== Mus musculus Cst6 Cystatin E/M ==

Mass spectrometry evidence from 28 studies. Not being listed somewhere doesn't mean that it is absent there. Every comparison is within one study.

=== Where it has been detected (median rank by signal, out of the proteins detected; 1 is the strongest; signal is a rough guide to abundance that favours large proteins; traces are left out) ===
- blood plasma | #350 of 1000 (4 studies, 280 to 510)
- cerebrospinal fluid | #500 of 1900 (4 studies, 430 to 860)
- skin | #660 of 2700 (3 studies, 360 to 1700)
- synovial fluid | #960 of 2000 (1 study)
- kidney | #3200 of 7900 (3 studies, 2800 to 5100)
- stomach | #3500 of 7700 (3 studies, 3000 to 3800)
- forepaw | #2400 of 3500 (1 study)
- subcutaneous white adipose tissue | #3300 of 6100 (1 study)
- bloodstream-form parasites (Trypanosoma brucei brucei with Mus musculus) | #3300 of 5300 (1 study)
- liver | #4700 of 7300 (2 studies, 4300 to 5000)
- testis | #5200 of 8600 (1 study)
- thymus | #5300 of 8000 (1 study)

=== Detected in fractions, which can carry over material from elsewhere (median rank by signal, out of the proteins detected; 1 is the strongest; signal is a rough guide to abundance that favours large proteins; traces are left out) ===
- blood serum, chylomicrons | #18 of 320 (1 study)
- blood serum, LDL | #23 of 400 (1 study)
- blood serum, VLDL | #55 of 960 (1 study)
- 9091 pancreatic cancer cells, culture medium | #110 of 2700 (1 study)
- blood serum, HDL | #83 of 610 (1 study)
- cancer-associated fibroblasts, culture medium | #340 of 3400 (1 study)

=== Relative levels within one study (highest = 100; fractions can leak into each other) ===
- stomach 100, kidney 56, subcutaneous white adipose tissue 54, gonadal adipose tissue 23, down to liver 15

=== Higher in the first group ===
- insulin (10 nM, 6 h) vs untreated [conditioned serum-free medium of differentiated C2C12 myotubes]: 4× (n=5)
- RDEB vs wild type, 3-4 weeks old [forepaws of mice]: 2.7× (n=3)
- liver-specific Uox knockout vs control [kidney of mice with hepatocyte-specific Uox deletion and control mice]: 2.8× (n=6)
- cerulein-induced acute pancreatitis vs sham [pancreas of mice]: quantified only in AP (n=6)

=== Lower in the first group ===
- trametinib plus nintedanib (3 days) vs untreated [secreted proteins in concentrated culture supernatant of mouse 9091 pancreatic cancer cells]: 89× (n=3)
- trametinib plus nintedanib (7 days) vs untreated [secreted proteins in concentrated culture supernatant of mouse 9091 pancreatic cancer cells]: 350× (n=3)
- 5 days after Trypanosoma brucei brucei infection vs before infection, in control Black mice [blood plasma of C57BL/6 (Black) mice]: 3× (n=4)
- 5 days after Trypanosoma brucei brucei infection vs before infection, in haptoglobin-knockout mice [blood plasma of haptoglobin-knockout mice]: 4.7× (n=4)
- 12 days after Trypanosoma brucei brucei infection vs before infection, in control Black mice [blood plasma of C57BL/6 (Black) mice]: 4.1× (n=3)
- 12 days after Trypanosoma brucei brucei infection vs before infection, in haptoglobin-knockout mice [blood plasma of haptoglobin-knockout mice]: 5.4× (n=3)
- medium from Atg7 knockout adipocytes vs medium from wild type adipocytes, both on high-fat diet [medium conditioned for 24 h by gonadal white adipose tissue adipocytes from high-fat-diet-fed mice]: 1.9× (n=4)
- 4 weeks vs 1 week of age [kidney of C57BL/6J mice]: 1.7× (n=10)
- 4 weeks vs 1 week of age [liver of C57BL/6J mice]: 3× (n=10)
- Tmed6 knockdown vs control [mouse MIN6 pancreatic beta-cells]: 2.5× (n=4)
- BB94 vs DMSO [conditioned medium of cultured pancreatic cancer cells derived from KPCP mouse tumors]: 1.6× (n=3)